# 6-Propionylpteridine-2,4(1H,3H)-dione

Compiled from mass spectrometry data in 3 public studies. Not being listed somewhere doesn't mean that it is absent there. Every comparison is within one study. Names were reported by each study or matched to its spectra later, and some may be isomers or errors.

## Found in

  cultured cells (Stanieria cyanosphaera)	1 study
  cultured cells (Synechococcus elongatus)	1 study

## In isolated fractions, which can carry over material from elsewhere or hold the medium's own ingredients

  cultured cells, culture medium (Chlorogloeopsis fritschii)	1 study
  cultured cells, culture medium (Fischerella muscicola)	1 study
  cultured cells, culture medium (Mastigocladus laminosus)	1 study
  cultured cells, culture medium (Phormidium molle)	1 study
  cultured cells, culture medium (Synechococcus elongatus)	1 study